== GalCer 18:1;O2/24:1 ==

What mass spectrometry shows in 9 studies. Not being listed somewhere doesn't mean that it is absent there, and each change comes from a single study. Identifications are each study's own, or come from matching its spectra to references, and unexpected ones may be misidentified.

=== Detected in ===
- brain (Mus musculus): 3 studies
- blood plasma (Homo sapiens): 2 studies
- MDA-MB-468 cells (Homo sapiens): 1 study
- SKOV3IP1 cells (Homo sapiens): 1 study
- dried blood spots (Homo sapiens): 1 study
- blood serum (Homo sapiens): 1 study
- liver (Homo sapiens): 1 study
- urine (Homo sapiens): 1 study
- HAP1 cells (Homo sapiens): 1 study
- HEK293 cells (Homo sapiens): 1 study
- cortical neurons (Mus musculus): 1 study
- hippocampus (Mus musculus): 1 study
- isocortex (Mus musculus): 1 study

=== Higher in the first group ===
- human HEK293 cells | GBA1 L444P variant vs wild type | 1.6x (n=14)

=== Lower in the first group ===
- serum from older men | diabetes vs non-diabetic controls | 2.3x (n=5)